**Leucine-rich PPR motif-containing protein, mitochondrial (LRPPRC) in Homo sapiens (entries 1 to 251 of 1257)**

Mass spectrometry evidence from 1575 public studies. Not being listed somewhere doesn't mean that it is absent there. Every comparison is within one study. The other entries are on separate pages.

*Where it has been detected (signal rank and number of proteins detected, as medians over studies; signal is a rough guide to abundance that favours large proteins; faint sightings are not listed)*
- prostate tumor orthograft (Homo sapiens with Mus musculus) | #13 of 3000 (1 study)
- U1 cells (Homo sapiens with Human immunodeficiency virus 1) | #20 of 6400 (1 study)
- osteosarcoma cells | #21 of 7100 (1 study)
- GSC456 glioblastoma stem cells | #21 of 7000 (1 study)
- naive pluripotent stem cells | #17 of 4300 (1 study)
- cervical squamous cell carcinoma cells | #21 of 6300 (1 study)
- MEL202 R625G-DEG cells | #25 of 7900 (1 study)
- SF188 cells | #15 of 2800 (1 study)
- proximal tubular epithelial cells | #23 of 6400 (1 study)
- NALM-6 cells | #27 of 8100 (1 study)
- Hep3B2.1-7 cells | #25 of 6600 (1 study)
- giant cell tumor of bone cells | #28 of 7000 (1 study)
- RH36 cells | #22 of 4300 (1 study)
- KYSE-270 cells | #31 of 8300 (1 study)
- A549 cells (Homo sapiens with Human adenovirus C serotype 5) | #27 of 5600 (1 study)
- SNU-C5 cells (Homo sapiens with Escherichia coli) | #35 of 9100 (1 study)
- T2 cells | #26 of 4700 (1 study)
- OCI-Ly1 cells | #34 of 7900 (1 study)
- MCF7 and T47D cells | #33 of 7400 (1 study)
- 293T cells (Homo sapiens with Severe acute respiratory syndrome coronavirus 2) | #36 of 7600 (1 study)
- bladder cancer cell lines | #29 of 4900 (1 study)
- GP2d cells | #33 of 6200 (1 study)
- VM-Cub-1 cells | #21 of 2400 (1 study)
- SNU-C5 cells | #39 of 8000 (1 study)
- urothelial tumor cells | #27 of 3700 (1 study)
- myospheres | #22 of 2500 (1 study)
- iPS cells | #26 of 3400 (5 studies, 19 to 500)
- urothelial tumoroids | #28 of 3800 (1 study)
- SW1710 cells | #23 of 2500 (1 study)
- SU.86.86 cells | #42 of 7900 (1 study)
- HL-60 cells | #32 of 4600 (6 studies, 19 to 270)
- THP-1 macrophages (Homo sapiens with Vaccinia virus) | #41 of 7200 (1 study)
- A549-hACE2 cells | #40 of 6700 (1 study)
- RT-112 cells | #25 of 2600 (1 study)
- MDA-MB-231-LM2 cells | #37 of 5600 (1 study)
- lymphoblastoid cells | #30 of 3600 (2 studies, 26 to 35)
- stem cell-derived cerebral organoids | #38 of 5600 (1 study)
- A549 cells (Homo sapiens with Simian adenovirus Y25 with Severe acute respiratory syndrome coronavirus 2) | #41 of 6400 (1 study)
- A549-hACE2 cells (Homo sapiens with Severe acute respiratory syndrome coronavirus 2) | #42 of 6700 (1 study)
- Huh7 cells (Homo sapiens with MERS coronavirus) | #43 of 6900 (1 study)
- KBM-7 cells | #46 of 7500 (1 study)
- fibroblasts (Homo sapiens with Human betaherpesvirus 5) | #44 of 6900 (1 study)
- NCI-H929 cells | #49 of 8500 (1 study)
- D283 Med cells | #52 of 9600 (1 study)
- Huh7 cells (Homo sapiens with SARS coronavirus) | #43 of 6500 (1 study)
- SNU-423 cells | #44 of 6600 (1 study)
- N/TERT-1 keratinocytes | #45 of 6900 (1 study)
- 1BR3-hTERT cells | #48 of 7400 (1 study)
- cultured cancer cells | #51 of 8300 (1 study)
- iPSC-derived neuronal cells | #50 of 7600 (1 study)
- fibroblasts (Homo sapiens with human cytomegalovirus) | #47 of 6600 (1 study)
- ME-1 cells | #45 of 5800 (1 study)
- Caco-2 cells (Homo sapiens with Severe acute respiratory syndrome coronavirus 2) | #42 of 5100 (4 studies, 36 to 67)
- KM12L4a cells | #45 of 5600 (1 study)
- SIG-M5 cells | #46 of 5800 (1 study)
- RD cells (Homo sapiens with Enterovirus A71) | #31 of 2600 (1 study)
- SET-2 cells | #47 of 5900 (1 study)
- SK-N-BE(2) cells (Homo sapiens with Human alphaherpesvirus 3) | #46 of 5600 (1 study)
- low-grade serous ovarian cancer cells | #36 of 3400 (1 study)
- renal proximal tubular epithelial cells (Homo sapiens with BK polyomavirus) | #54 of 7500 (1 study)
- OMM2.3 cells | #36 of 3300 (1 study)
- HBLAK cells | #31 of 2400 (1 study)
- LS1034 cells | #56 of 7900 (1 study)
- acute myeloid leukemia cells | #42 of 4300 (1 study)
- renal proximal tubular epithelial cells | #56 of 7500 (1 study)
- PL-21 cells | #49 of 5700 (1 study)
- kidney tubulointerstitium | #54 of 6800 (1 study)
- RMG-1 cells | #33 of 2500 (1 study)
- HaCaT cells (Homo sapiens with Human alphaherpesvirus 1) | #51 of 5800 (1 study)
- Kasumi-1 cells | #45 of 4500 (3 studies, 36 to 47)
- mammary epithelial and breast cancer cell lines | #44 of 4300 (1 study)
- 1411H cells | #31 of 2100 (1 study)
- HCCLM3 cells | #52 of 5800 (1 study)
- KG-1 cells | #53 of 6000 (1 study)
- KG-1a cells | #53 of 6000 (1 study)
- MM6 cells | #53 of 5900 (1 study)
- JeKo-1 cells | #52 of 5500 (1 study)
- embryonic stem cells | #59 of 7100 (6 studies, 18 to 440)
- cancer cell lines | #58 of 6900 (2 studies, 12 to 100)
- Ewing sarcoma xenograft tumors (Homo sapiens with Mus musculus) | #53 of 5600 (1 study)
- JJN-3 cells | #66 of 8400 (1 study)
- NCI-H292 cells | #33 of 2000 (1 study)
- RC-K8 cells | #65 of 7800 (1 study)
- HepAD38 cells | #49 of 4400 (1 study)
- OCI-AML5 cells | #57 of 5900 (1 study)
- MDA-MB-468 cells | #59 of 6200 (4 studies, 19 to 83)
- UPMM3 cells | #43 of 3200 (1 study)
- kidney tubular epithelial cells | #73 of 9200 (1 study)
- KMS-34 cells | #52 of 4700 (1 study)
- gastric cancer cell lines | #66 of 7500 (1 study)
- SKM-1 cells | #60 of 6000 (1 study)
- SD-1 cells | #59 of 5700 (1 study)
- ovarian clear cell carcinoma cells | #63 of 6100 (1 study)
- NCI-H23 cells | #62 of 5400 (2 studies, 7 to 120)
- iPSC-derived neural cells | #77 of 8300 (1 study)
- 92-1 cells | #46 of 2900 (1 study)
- EOL-1 cells | #66 of 5900 (1 study)
- NCM460 cells | #32 of 1300 (1 study)
- 451Lu cells | #55 of 4000 (1 study)
- urothelial cells (Homo sapiens with BK polyomavirus) | #76 of 7500 (1 study)
- MDA-MB-435 cells | #40 of 2000 (1 study)
- U937 cells | #66 of 5400 (6 studies, 26 to 720)
- RKO cells | #65 of 5200 (9 studies, middle half 65 to 130)
- WM239A cells | #76 of 7200 (1 study)
- urothelial cells | #78 of 7500 (1 study)
- UT-7 cells | #69 of 5900 (1 study)
- Mono-Mac-6 cells | #70 of 6000 (1 study)
- RERF-LC-KJ cells | #52 of 3300 (1 study)
- THP-1 cells (Homo sapiens with Semliki Forest virus) | #65 of 4900 (1 study)
- BT12 cells | #45 of 2400 (1 study)
- PSN1 cells | #88 of 8900 (1 study)
- SUIT-2.028 cells | #39 of 1700 (1 study)
- Huh7 cells (Homo sapiens with Severe acute respiratory syndrome coronavirus 2) | #72 of 5900 (2 studies, 25 to 120)
- PLB-985 cells | #73 of 5900 (1 study)
- differentiated neural progenitor cells | #74 of 5900 (1 study)
- embryoid bodies | #82 of 7200 (1 study)
- valve interstitial cells | #84 of 7600 (1 study)
- A673 cells | #74 of 5900 (2 studies, 18 to 130)
- HFFF-TERT fibroblasts (Homo sapiens with Human betaherpesvirus 5) | #81 of 7000 (2 studies, 76 to 86)
- Patu-T cells | #51 of 2800 (1 study)
- ML-2 cells | #74 of 5800 (1 study)
- CHLA-266 cells | #51 of 2700 (1 study)
- iPSC-derived cardiac cells | #81 of 6800 (1 study)
- AsPC-1 cells | #63 of 4000 (3 studies, 51 to 110)
- enteroids | #80 of 6300 (1 study)
- MOLT-4 cells | #76 of 5600 (2 studies, 52 to 99)
- Panc 10.05 cells | #76 of 5500 (1 study)
- SCC13 cells | #68 of 4400 (1 study)
- 1321N1 cells | #110 of 11000 (1 study)
- UPMM2 cells | #57 of 3000 (1 study)
- TT cells | #94 of 8100 (1 study)
- SW1463 cells | #99 of 8600 (1 study)
- SW1990 cells | #90 of 7000 (1 study)
- HEL92.1.7 cells | #83 of 5800 (1 study)
- SK-MEL-28 cells | #91 of 7000 (2 studies, 78 to 100)
- retinal pigment epithelium | #92 of 7100 (1 study)
- OKF6/TERT1 cells | #72 of 4100 (1 study)
- A549 cells | #88 of 6200 (33 studies, middle half 64 to 250)
- NCI-H1568 cells | #95 of 7200 (1 study)
- B-ALL cells | #48 of 1800 (1 study)
- HFFF2 cells (Homo sapiens with Human betaherpesvirus 5) | #93 of 6800 (1 study)
- HCT116 cells | #81 of 5100 (34 studies, middle half 59 to 140)
- NUGC cells | #54 of 2200 (1 study)
- BxPC-3 cells | #66 of 3300 (3 studies, 66 to 190)
- LS180 cells | #120 of 11000 (1 study)
- A549 cells (Homo sapiens with Influenza A virus) | #98 of 7100 (4 studies, 51 to 340)
- 2102Ep cells | #67 of 3200 (1 study)
- NB4 cells | #84 of 4900 (2 studies, 48 to 120)
- tumor pericytes | #90 of 5600 (1 study)
- internal thoracic artery endothelial cells | #67 of 3000 (1 study)
- WaGa cells (Homo sapiens with Merkel cell polyomavirus) | #79 of 4200 (1 study)
- osteoblasts | #100 of 7100 (1 study)
- astrocytes (Homo sapiens with Human immunodeficiency virus 1 with Severe acute respiratory syndrome coronavirus 2) | #92 of 5600 (1 study)
- H4 cells | #89 of 5100 (1 study)
- C-28/I2 cells | #77 of 3800 (1 study)
- A549 cells (Homo sapiens with Influenza B virus) | #91 of 5300 (1 study)
- BPH1 cells | #50 of 1600 (1 study)
- Tig120 fibroblasts | #74 of 3500 (1 study)
- SK-N-SH cells | #74 of 3300 (1 study)
- HSMM-C3 cells | #83 of 4100 (1 study)
- 293T cells | #96 of 5400 (2 studies, 34 to 160)
- OV231 cells | #110 of 7200 (1 study)
- iPSC-derived retinal pigment epithelium | #120 of 7600 (1 study)
- PEO1 cells | #110 of 6300 (1 study)
- SK-N-SH cells (Homo sapiens with Severe acute respiratory syndrome coronavirus 2) | #92 of 4600 (1 study)
- HFFF-TERT fibroblasts (Homo sapiens with Vaccinia virus) | #110 of 6900 (2 studies, 66 to 160)
- intestinal epithelial cell monolayers | #100 of 5500 (1 study)
- NUGC-4 cells | #67 of 2300 (1 study)
- UM-UC-3 cells | #90 of 4100 (2 studies, 38 to 140)
- UPMD2 cells | #79 of 3200 (1 study)
- HFFF-TERT fibroblasts | #120 of 6900 (2 studies, 76 to 160)
- Flp-In T-REx 293 cells | #130 of 8300 (1 study)
- astrocytes (Homo sapiens with Severe acute respiratory syndrome coronavirus 2) | #110 of 5600 (1 study)
- KM12 cells | #110 of 5500 (2 studies, 63 to 150)
- U2OS cells | #100 of 5200 (18 studies, middle half 37 to 300)
- glioblastoma stem cells | #78 of 2900 (2 studies, 54 to 100)
- WM-266-4 cells | #71 of 2500 (1 study)
- HFFF-TERT fibroblasts (Homo sapiens with human cytomegalovirus) | #110 of 5800 (1 study)
- SeAx cells | #85 of 3500 (1 study)
- triple-negative breast cancer cells | #69 of 2300 (1 study)
- A549-ACE2 cells (Homo sapiens with Severe acute respiratory syndrome coronavirus 2) | #110 of 5700 (3 studies, 32 to 420)
- T24 cells | #110 of 5700 (3 studies, 31 to 640)
- KCNR cells | #140 of 8700 (1 study)
- A549-ACE2 cells | #110 of 5700 (3 studies, 23 to 410)
- pancreatic cancer cells | #120 of 6300 (3 studies, 10 to 310)
- OSU-CLL cells | #43 of 840 (1 study)
- DLD-1 cells | #92 of 3800 (9 studies, middle half 89 to 200)
- bone marrow mesenchymal stem cells | #110 of 5500 (2 studies, 69 to 150)
- CHME3 cells | #92 of 3800 (1 study)
- RS4;11 cells | #120 of 5800 (1 study)
- LNCaP-abl cells | #66 of 1900 (1 study)
- PNT1A cells | #110 of 5300 (1 study)
- Burkitt lymphoma tumor | #110 of 4900 (1 study)
- SKOV3-IP1 cells | #120 of 6300 (1 study)
- pericytes | #130 of 6500 (1 study)
- craniopharyngioma | #95 of 3600 (1 study)
- MIA PaCa-2 cells | #110 of 5100 (13 studies, middle half 100 to 160)
- COR-L24 cells | #150 of 8500 (1 study)
- SQ20B cells | #91 of 3200 (1 study)
- LNCaP cells | #110 of 5000 (8 studies, middle half 90 to 200)
- testis | #100 of 3900 (2 studies, 52 to 150)
- K029A cells | #130 of 6600 (1 study)
- TIG-3 cells | #130 of 6700 (1 study)
- Hs 578T cells | #120 of 5600 (2 studies, 71 to 180)
- induced pluripotent stem cells | #140 of 7000 (20 studies, middle half 78 to 220)
- kidney cortex | #93 of 3100 (3 studies, 74 to 590)
- nasal mucosa | #100 of 4000 (1 study)
- PEER cells | #97 of 3400 (1 study)
- GAMG cells | #140 of 7000 (2 studies, 98 to 180)
- OECM-1 cells | #140 of 6700 (1 study)
- pancreatic duct-like organoids | #120 of 5200 (2 studies, 120 to 130)
- MRC-5 cells (Homo sapiens with Simian adenovirus Y25 with Severe acute respiratory syndrome coronavirus 2) | #130 of 5900 (1 study)
- iPSC-derived myoblasts | #130 of 5700 (1 study)
- pericytes (Homo sapiens with Human immunodeficiency virus 1 with Severe acute respiratory syndrome coronavirus 2) | #140 of 6500 (1 study)
- MAST109 cells | #160 of 8700 (1 study)
- PL45 cells | #87 of 2500 (1 study)
- SW480 and SW620 cells | #110 of 3700 (1 study)
- NCI-H660 cells | #170 of 9500 (1 study)
- SK-N-SH cells (Homo sapiens with West Nile virus) | #100 of 3200 (1 study)
- SK-N-SH cells (Homo sapiens with Japanese encephalitis virus) | #100 of 3200 (1 study)
- lymphoma cell lines | #170 of 9100 (1 study)
- PC-3 cells | #130 of 5200 (9 studies, middle half 100 to 320)
- Expi293F cells | #110 of 3400 (1 study)
- Ewing sarcoma cells | #160 of 7300 (1 study)
- HFF cells infected with parasites (Toxoplasma gondii with Homo sapiens) | #120 of 4000 (1 study)
- PeTa cells | #110 of 3700 (1 study)
- low-grade serous ovarian carcinoma cell lines | #140 of 5500 (1 study)
- HFF-1 cells (Homo sapiens with Human betaherpesvirus 5) | #130 of 5100 (1 study)
- ERα-CALUX cells | #130 of 4700 (1 study)
- Calu-3 cells | #160 of 7400 (2 studies, 23 to 300)
- neuroblastoma cells | #97 of 2700 (2 studies, 26 to 170)
- DKFZ-BT40 cells | #140 of 5600 (1 study)
- SCaBER cells | #140 of 5400 (1 study)
- SUIT-2 cells | #90 of 2300 (2 studies, 81 to 99)
- A549 cells (Homo sapiens with Severe acute respiratory syndrome coronavirus 2) | #120 of 4100 (4 studies, 85 to 400)
- SW620 cells | #140 of 5000 (6 studies, 43 to 460)
- mesangial cells | #160 of 6800 (1 study)
- pancreatic neuroendocrine neoplasm | #160 of 7000 (1 study)
- SK-N-BE(2) cells | #160 of 6600 (2 studies, 32 to 280)
- hepatic stellate cells | #150 of 6400 (1 study)
- pericytes (Homo sapiens with Severe acute respiratory syndrome coronavirus 2) | #160 of 6500 (1 study)
- BT-549 cells | #150 of 5900 (4 studies, 59 to 320)
- peripheral blood leukemia cells | #150 of 5600 (3 studies, 140 to 150)
- SiHa cells (Homo sapiens with Human papillomavirus type 16) | #120 of 3900 (1 study)
- A431/CCKBR cells | #120 of 3500 (1 study)
- fibroblasts (Homo sapiens with Murine respirovirus) | #170 of 7300 (1 study)
- liver spheroids | #120 of 3700 (2 studies, 97 to 140)
- liver sinusoidal endothelial cells | #160 of 6800 (1 study)
- SW480 cells | #160 of 6500 (9 studies, middle half 120 to 280)
- H4 neuroglioma cells | #120 of 3500 (1 study)
- A1847 cells | #130 of 4400 (1 study)